**Thioredoxin domain-containing protein 17 (Txndc17), Rattus norvegicus**

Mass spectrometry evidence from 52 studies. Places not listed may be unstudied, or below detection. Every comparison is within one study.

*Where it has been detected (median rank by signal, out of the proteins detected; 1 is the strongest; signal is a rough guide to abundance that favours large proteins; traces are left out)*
- PC12 cells [rank 430 of 3700 (2 studies, 310 to 550)]
- urine [rank 480 of 1900 (1 study)]
- liver [rank 710 of 3700 (5 studies, 310 to 900)]
- cerebral cortex [rank 780 of 3900 (1 study)]
- bronchoalveolar lavage fluid [rank 420 of 1100 (1 study)]
- astrocytes [rank 640 of 2200 (2 studies, 530 to 740)]
- primary hepatocytes [rank 690 of 2200 (1 study)]
- left atrium [rank 1300 of 5600 (1 study)]
- cerebellar white matter [rank 1200 of 4900 (1 study)]
- C6 cells [rank 520 of 770 (1 study)]
- heart [rank 1200 of 4200 (5 studies, 790 to 4400)]
- right atrium [rank 1400 of 5700 (1 study)]
- cardiomyocytes [rank 1200 of 4000 (3 studies, 880 to 2000)]
- cerebellum molecular layer [rank 1400 of 5100 (1 study)]
- thymus [rank 1200 of 3800 (1 study)]
- ovary [rank 980 of 2400 (1 study)]
- cardiac fibroblasts [rank 1100 of 2800 (1 study)]
- right ventricle [rank 1500 of 5300 (1 study)]
- left ventricle [rank 1600 of 5400 (1 study)]
- RCS cells [rank 1300 of 3400 (1 study)]
- cortical neurons [rank 1500 of 4700 (1 study)]
- colon [rank 990 of 1800 (1 study)]
- INS-1 cells [rank 1700 of 5000 (1 study)]
- hippocampus [rank 1600 of 4400 (9 studies, middle half 1200 to 2500)]
- INS-1E cells [rank 2000 of 6300 (2 studies, 1600 to 2300)]
- heart left ventricle [rank 1500 of 3300 (2 studies, 980 to 2100)]
- medial amygdala [rank 1900 of 4500 (1 study)]
- oligodendrocyte precursor cells [rank 1700 of 3400 (1 study)]
- brain [rank 1900 of 3300 (3 studies, 1300 to 1900)]
- medial prefrontal cortex [rank 2500 of 4500 (1 study)]
- neocortex [rank 2300 of 3300 (1 study)]
- neurointermediate lobe of pituitary [rank 3500 of 7800 (1 study)]
- Sertoli cells [rank 2800 of 4400 (1 study)]
- nucleus accumbens [rank 3000 of 4600 (1 study)]
- frontal cortex [rank 3800 of 6700 (1 study)]

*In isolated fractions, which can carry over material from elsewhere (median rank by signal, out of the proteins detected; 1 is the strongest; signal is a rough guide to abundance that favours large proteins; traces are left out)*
- outer renal cortex, depleted of abundant proteins [rank 140 of 1500 (1 study)]
- juxtamedullary renal cortex, depleted of abundant proteins [rank 150 of 1500 (1 study)]
- INS-1E cells, cytoplasm [rank 890 of 6800 (1 study)]
- liver, microsomes [rank 1100 of 5400 (1 study)]

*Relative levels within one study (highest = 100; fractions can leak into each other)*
- fractions of INS-1E cells: cytoplasm 100, whole 25, membranes 1, nucleus 1

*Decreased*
- colonic epithelial cells isolated from male Wistar Munich rats | bile acid diet (1% w/w, 10 days) vs control diet | 1.4× (n=5)

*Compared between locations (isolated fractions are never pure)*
- Rattus norvegicus INS-1E cells | cytoplasm vs total lysate | 2.9× higher (n=3)
- Rattus norvegicus INS-1E cells | membrane fraction vs total lysate | 20× lower (n=3)
- Rattus norvegicus INS-1E cells | nucleus vs total lysate | 29× lower (n=3)